Tetraspanin (Tsp96F), Drosophila melanogaster

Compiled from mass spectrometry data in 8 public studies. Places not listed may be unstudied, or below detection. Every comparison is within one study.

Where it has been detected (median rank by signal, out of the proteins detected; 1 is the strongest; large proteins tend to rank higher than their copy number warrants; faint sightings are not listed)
  head: rank 910 of 5300 (3 studies, 660 to 1300)
  female reproductive tract: rank 1100 of 1700 (1 study)
  prepupa: rank 2200 of 6900 (1 study)
  flight muscle: rank 1300 of 2200 (1 study)
  larva: rank 2600 of 5000 (1 study)

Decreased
  P. entomophila infection (16 h) vs uninfected, in dissected guts of adult male Drosophila melanogaster: 1.5-fold (n=5)
  salm knockdown vs wild type, in indirect flight muscles of adult Drosophila melanogaster: 1.6-fold (n=2)

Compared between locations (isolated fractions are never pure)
  jump muscle vs flight muscle, in Drosophila melanogaster: 1.9-fold higher (n=2)